== Cisplatin-induced phosphorylation changes in human OVCAR5 ovarian cancer control cells (rows 1–225 of 2926) ==

OVCAR5 ovarian cancer cells carrying a V5 control construct were exposed to cisplatin for 24 hours or left untreated, and their phosphoproteomes were compared. Cisplatin forms DNA crosslinks that stall replication and transcription and activate DNA damage signalling. Tumours that stop responding to platinum drugs are a central problem in treating ovarian cancer.

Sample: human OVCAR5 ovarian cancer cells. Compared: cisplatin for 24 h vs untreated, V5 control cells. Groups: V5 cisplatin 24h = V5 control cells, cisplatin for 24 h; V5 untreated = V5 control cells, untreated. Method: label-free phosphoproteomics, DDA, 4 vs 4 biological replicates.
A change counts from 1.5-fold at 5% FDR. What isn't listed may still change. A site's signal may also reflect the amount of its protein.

Of 13395 phosphorylation sites tested, 1552 were higher and 1374 lower in “V5 cisplatin 24h” than in “V5 untreated”.

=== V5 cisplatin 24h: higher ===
- NIBAN2 S691 [Q96TA1]  320-fold, 2/2 agree
- HNRNPUL2 S161 [Q1KMD3]  30-fold, 4/4 agree
- DTD1 S204 [Q8TEA8]  24-fold, 4/4 agree
- NUP93 S767 [Q8N1F7]  17-fold, 3/3 agree
- MYBBP1A S1308 [Q9BQG0]  15-fold, 4/4 agree
- ZCCHC8 S427 [Q6NZY4]  15-fold, 2/2 agree
- ST13 S75 [P50502]  13-fold, 4/4 agree
- STK39 S370 [Q9UEW8]  11-fold, 4/4 agree
- POLR2A S1910 [A0A0C4DGZ0]  11-fold, 4/4 agree
- PPP2R5A S41 [Q15172]  10-fold, 4/4 agree
- CEP170 S466 [Q5SW79]  10-fold, 4/4 agree
- ZC3H11A S761 [O75152]  9.5-fold, 4/4 agree
- MARCKSL1 S36 [P49006]  9.1-fold, 4/4 agree
- CEBPB S231 [P17676]  8.8-fold, 4/4 agree
- ALG3 S11 [Q92685]  8.4-fold, 4/4 agree
- MYBBP1A S1241 [Q9BQG0]  8.3-fold, 3/3 agree
- TRA2A S14 [Q13595]  7.8-fold, 4/4 agree
- BCL9L S991 [Q86UU0]  7.7-fold, 4/4 agree
- RBM19 T957 [Q9Y4C8]  7.6-fold, 3/3 agree
- RRBP1 S573 [Q9P2E9]  7.5-fold, 3/3 agree
- IRS2 S1149 [Q9Y4H2]  7.1-fold, 2/2 agree
- OGFR S577 [Q9NZT2]  7-fold, 4/4 agree
- GATAD2A S100 [Q86YP4]  7-fold, 4/4 agree
- MON2 S1214 [Q7Z3U7]  6.9-fold, 2/2 agree
- KDM3B S727 [Q7LBC6]  6.8-fold, 3/3 agree
- ERGIC3 S116 [Q9Y282]  6.7-fold, 3/3 agree
- TBC1D9B S432 [Q66K14]  6.6-fold, 4/4 agree
- GRB7 S81 [Q14451]  6.5-fold, 4/4 agree
- WNK1 S2029 [Q9H4A3]  6.3-fold, 4/4 agree
- MIS18BP1 S914 [Q6P0N0]  6.3-fold, 3/3 agree
- USP34 S3358 [Q70CQ2]  6.2-fold, 4/4 agree
- PIP5K1A S475 [Q99755]  6.2-fold, 3/3 agree
- OGFR S361 [Q9NZT2]  6.1-fold, 3/3 agree
- HIRIP3 S372 [Q9BW71]  6-fold, 4/4 agree
- SEC16A S1359 [O15027]  6-fold, 4/4 agree
- INCENP S314 [Q9NQS7]  6-fold, 3/3 agree
- MIER1 S483 [Q8N108]  5.9-fold, 2/2 agree
- UBAP2L S467 [Q14157]  5.8-fold, 4/4 agree
- OGFR T581 [Q9NZT2]  5.7-fold, 4/4 agree
- SSBP3 T360 [Q9BWW4]  5.7-fold, 4/4 agree
- DSP S2607 [P15924]  5.6-fold, 4/4 agree
- DNTTIP1 S161 [Q9H147]  5.6-fold, 3/3 agree
- NUMA1 S1792 [Q14980]  5.5-fold, 3/3 agree
- PPFIBP1 S1003 [Q86W92]  5.4-fold, 4/4 agree
- DNMT3A S105 [Q9Y6K1]  5.4-fold, 3/3 agree
- UNK S375 [Q9C0B0]  5.3-fold, 4/4 agree
- LZTS2 S102 [Q9BRK4]  5.3-fold, 4/4 agree
- SRSF6 S301 [Q13247]  5.3-fold, 2/2 agree
- LSR S381 [Q86X29]  5.3-fold, 4/4 agree
- ITGB4 T1512 [P16144]  5.3-fold, 4/4 agree
- RPRD2 S758 [Q5VT52]  5.3-fold, 4/4 agree
- SENP3 S181 [Q9H4L4]  5.3-fold, 4/4 agree
- MAP2 S1790 [P11137]  5.2-fold, 4/4 agree
- KAT7 T85 [O95251]  5.2-fold, 4/4 agree
- UNK S378 [Q9C0B0]  5.2-fold, 4/4 agree
- RBL2 T417 [Q08999]  5.2-fold, 3/3 agree

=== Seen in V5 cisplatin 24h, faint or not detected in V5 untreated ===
- RETREG3 T307 [Q86VR2]  4/4 replicates
- PWWP2A S525 [Q96N64]  4/4 replicates
- PPM1G S201 [O15355]  4/4 replicates
- CFL2 S3 [Q9Y281]  4/4 replicates
- NHERF1 S269 [O14745]  4/4 replicates
- ERBIN S715 [Q96RT1]  4/4 replicates
- ZC3HC1 S24 [Q86WB0]  4/4 replicates
- EVPL S1803 [Q92817]  4/4 replicates
- FOXK2 T389 [Q01167]  4/4 replicates
- PLEKHA6 S777 [Q9Y2H5]  4/4 replicates
- KIAA0930 S289 [Q6ICG6]  4/4 replicates
- EPB41L5 S418 [Q9HCM4]  4/4 replicates
- SCEL S200 [O95171]  4/4 replicates
- BTF3 S30 [P20290]  4/4 replicates
- FAM114A1 S196 [Q8IWE2]  4/4 replicates
- DDX41 S23 [Q9UJV9]  4/4 replicates
- TMEM245 S332 [Q9H330]  4/4 replicates
- SP100 S451 [P23497]  4/4 replicates
- TASOR S673 [Q9UK61]  4/4 replicates
- KRT18 S420 [P05783]  4/4 replicates
- POLR2A S1857 [A0A0C4DGZ0]  4/4 replicates
- TRIM16 S34 [O95361]  4/4 replicates
- SNTB2 S222 [Q13425]  4/4 replicates
- ARK2N S327 and/or S328 [Q96B23]  4/4 replicates
- PIKFYVE S1549 [Q9Y2I7]  4/4 replicates
- CHD4 S1544 [Q14839]  4/4 replicates
- SECISBP2 S370 [Q96T21]  4/4 replicates
- RABL6 S596 and/or T599 [Q3YEC7]  4/4 replicates
- WWC2 S1022 [Q6AWC2]  4/4 replicates
- POM121C/POM121 S935 [A8CG34]  4/4 replicates
- PML S530 [P29590]  4/4 replicates
- SFSWAP S870 [Q12872]  4/4 replicates
- NFATC2IP S198 [Q8NCF5]  4/4 replicates
- GARRE1 S946 [O15063]  4/4 replicates
- ZNF592 S1089 [Q92610]  4/4 replicates
- DDX47 S14 [Q9H0S4]  4/4 replicates
- ABLIM1 S586 [O14639]  4/4 replicates
- ZNF691 S314 [Q5VV52]  4/4 replicates
- RNF213 S1258 [Q63HN8]  4/4 replicates
- PPM1H S124 [Q9ULR3]  4/4 replicates
- RPS6KA4 T687 [O75676]  4/4 replicates
- RHBDF1 T180 and/or T183 [Q96CC6]  4/4 replicates
- ZBTB20 S432 [Q9HC78]  4/4 replicates
- ATAD2 S1243 [Q6PL18]  4/4 replicates
- DOCK7 S898 [Q96N67]  4/4 replicates
- NHSL3 S379 [Q9P206]  4/4 replicates
- CHD8 S432 [Q9HCK8]  4/4 replicates
- ZKSCAN8 S12 [Q15776]  4/4 replicates
- OGFR S525 [Q9NZT2]  4/4 replicates
- SMC1A S358 [Q14683]  4/4 replicates
- ERBB2 S1073 [P04626]  4/4 replicates
- SLC25A46 S61 [Q96AG3]  4/4 replicates
- ZFYVE16 S903 [Q7Z3T8]  4/4 replicates
- KMT2D T2233 [O14686]  4/4 replicates
- DCAF5 T500 [Q96JK2]  4/4 replicates
- RANBP3 S244 [Q9H6Z4]  4/4 replicates
- CEP112 S173 [Q8N8E3]  4/4 replicates

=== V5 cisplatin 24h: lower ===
- HSPA8 S254 [P11142]  77-fold, 3/3 agree
- PXN S321 [P49023]  56-fold, 3/3 agree
- GCC2 S1490 [Q8IWJ2]  55-fold, 2/2 agree
- TMEM184B S388 [Q9Y519]  51-fold, 3/3 agree
- NMT1 S47 [P30419]  24-fold, 4/4 agree
- RHBDD1 S314 [Q8TEB9]  21-fold, 2/2 agree
- LUZP1 S574 [Q86V48]  17-fold, 2/2 agree
- NEK7 S195 [Q8TDX7]  14-fold, 4/4 agree
- ZC3H18 T162 [Q86VM9]  12-fold, 3/3 agree
- PCYT1A S322 [P49585]  11-fold, 4/4 agree
- NEK7 T191 [Q8TDX7]  10-fold, 4/4 agree
- MKI67 S2528 [P46013]  8.7-fold, 3/3 agree
- JPT1 S14 [Q9UK76]  8.4-fold, 2/2 agree
- NIFK S218 [Q9BYG3]  7.9-fold, 2/2 agree
- RBM19 S953 [Q9Y4C8]  7.9-fold, 2/2 agree
- GRSF1 S335 [Q12849]  7.8-fold, 3/3 agree
- PEA15 S116 [Q15121]  7.4-fold, 4/4 agree
- RPL29 S158 [P47914]  7.4-fold, 3/3 agree
- PDCD11 S1360 [Q14690]  7.1-fold, 4/4 agree
- RPS7 T121 [P62081]  6.9-fold, 3/3 agree
- MORC2 S725 [Q9Y6X9]  6.6-fold, 4/4 agree
- CLDN4 S194 [O14493]  6.4-fold, 3/3 agree
- NUP98 S839 [P52948]  6.2-fold, 2/2 agree
- TRA2B S99 [P62995]  6-fold, 3/3 agree
- PCBP1 S173 [Q15365]  5.9-fold, 4/4 agree
- MLPH S510 [Q9BV36]  5.9-fold, 4/4 agree
- MARVELD2 S407 [Q8N4S9]  5.9-fold, 2/2 agree
- SAXO4 S120 [Q7Z5V6]  5.7-fold, 2/2 agree
- RBM14 S623 [Q96PK6]  5.7-fold, 2/2 agree
- SSRP1 S659 [Q08945]  5.6-fold, 4/4 agree
- KIF18B S682 [Q86Y91]  5.6-fold, 3/3 agree
- KAT6A S954 [Q92794]  5.6-fold, 2/2 agree
- ARL3 S5 [P36405]  5.4-fold, 2/2 agree
- NDC80 S77 [O14777]  5.4-fold, 2/2 agree
- ETV3 S159 [P41162]  5.3-fold, 3/3 agree
- ARRB1 T381 [P49407]  5.2-fold, 2/2 agree
- CENPE S2651 [Q02224]  5.1-fold, 2/2 agree
- HNRNPA0 S188 [Q13151]  5.1-fold, 4/4 agree
- PKMYT1 S160 [Q99640]  5-fold, 2/2 agree
- FLNC S2598 [Q14315]  4.9-fold, 3/3 agree
- RPS7 S119 [P62081]  4.9-fold, 4/4 agree
- TREX1 S167 [Q9NSU2]  4.8-fold, 3/3 agree
- UBE2T S184 [Q9NPD8]  4.7-fold, 4/4 agree
- TMEM201 S454 [Q5SNT2]  4.7-fold, 4/4 agree
- ELL S319 [P55199]  4.6-fold, 4/4 agree
- RPS7 T123 [P62081]  4.6-fold, 2/2 agree
- WRN S478 [Q14191]  4.5-fold, 2/2 agree
- CRACDL S646 [Q6NV74]  4.5-fold, 3/3 agree
- EXOC7 S283 [Q9UPT5]  4.4-fold, 2/2 agree
- CAMSAP1 S534 [Q5T5Y3]  4.4-fold, 3/3 agree
- KDM2A S740 [Q9Y2K7]  4.4-fold, 3/3 agree
- SLC7A2 S646 [P52569]  4.4-fold, 2/2 agree
- AHNAK S337 [Q09666]  4.3-fold, 3/3 agree
- PHKA2 S729 [P46019]  4.3-fold, 2/2 agree
- RBBP8 S539 [Q99708]  4.2-fold, 2/2 agree
- SLC1A5 S539 [Q15758]  4.2-fold, 3/3 agree

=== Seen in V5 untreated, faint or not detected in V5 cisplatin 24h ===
- LRRFIP1 S16 [Q32MZ4]  4/4 replicates
- GOLGA2 S37 [Q08379]  4/4 replicates
- RPL27A S68 [P46776]  4/4 replicates
- HNRNPC S239 [P07910]  4/4 replicates
- ZC3H18 S775 [Q86VM9]  4/4 replicates
- RPLP1/RPLP2 S104 [P05386]  4/4 replicates
- EHBP1L1 S964 [Q8N3D4]  4/4 replicates
- KIF21A S1212 [Q7Z4S6]  4/4 replicates
- SLX9 T34 [Q9NSI2]  4/4 replicates
- MBD3 S85 [O95983]  4/4 replicates
- ANKRD11 S603 [Q6UB99]  4/4 replicates
- HNRNPA2B1 S341 [P22626]  4/4 replicates
- CBLB S529 [Q13191]  4/4 replicates
- KIN S238 [O60870]  4/4 replicates
- EIF3M S337 [Q7L2H7]  4/4 replicates
- AKIRIN2 S125 [Q53H80]  4/4 replicates
- CREB1 S326 [P16220]  4/4 replicates
- CTTN S117 [Q14247]  4/4 replicates
- MYCBP2 S2871 [O75592]  4/4 replicates
- LYN Y508 [P07948]  4/4 replicates
- CASP8AP2 S875 [Q9UKL3]  4/4 replicates
- SH2D3A S218 [Q9BRG2]  4/4 replicates
- EPHB2 S575 [P29323]  4/4 replicates
- GEN1 S269 [Q17RS7]  4/4 replicates
- ARAP3 S1337 [Q8WWN8]  4/4 replicates
- HERC2 S1577 [O95714]  4/4 replicates
- PHF12 S769 [Q96QT6]  4/4 replicates
- RALGAPA1 S711 [Q6GYQ0]  4/4 replicates
- CDK17 S137 [Q00537]  4/4 replicates
- TFPT S167 [P0C1Z6]  4/4 replicates
- VPS26A S315 [O75436]  4/4 replicates
- SLK S565 [Q9H2G2]  4/4 replicates
- NASP S321 [P49321]  4/4 replicates
- DCAF5 S917 [Q96JK2]  4/4 replicates
- TAF15 S438 [Q92804]  4/4 replicates
- ZNF655 S285 [Q8N720]  4/4 replicates
- RPL15 S97 [P61313]  4/4 replicates
- NAV3 S542 [Q8IVL0]  4/4 replicates
- ZNF451 S600 [Q9Y4E5]  4/4 replicates
- ARHGAP21 S1504 [Q5T5U3]  4/4 replicates
- TMEM51 T234 [Q9NW97]  4/4 replicates
- CENPF S1248 [P49454]  4/4 replicates
- APC S2835 [P25054]  4/4 replicates
- INTS3 S502 [Q68E01]  4/4 replicates
- GTF3A S175 [Q92664]  4/4 replicates
- ANAPC2 S218 [Q9UJX6]  4/4 replicates
- ELMOD3 S7 [Q96FG2]  4/4 replicates
- TSC2 S1341 [P49815]  4/4 replicates
- SIPA1 S837 [Q96FS4]  4/4 replicates
- FOXK2 S239 [Q01167]  4/4 replicates
- DNTTIP2 S117 [Q5QJE6]  4/4 replicates
- UTRN S1796 [P46939]  4/4 replicates
- WWC2 T533 [Q6AWC2]  4/4 replicates
- TRAPPC9 S953 [Q96Q05]  4/4 replicates
- DFFA S110 [O00273]  4/4 replicates
- AKAP12 S483 [Q02952]  4/4 replicates

Cisplatin lowers phosphorylation at several ribosomal and nucleolar sites, including RPL29 S158, RPS7 T121, NIFK S218, PDCD11 S1360 and MKI67 S2528, in keeping with damage-induced slowing of ribosome biogenesis and proliferation. Among DNA damage factors, RPA2 S174 is found only in treated cells and TP53BP1 S1288 rises modestly.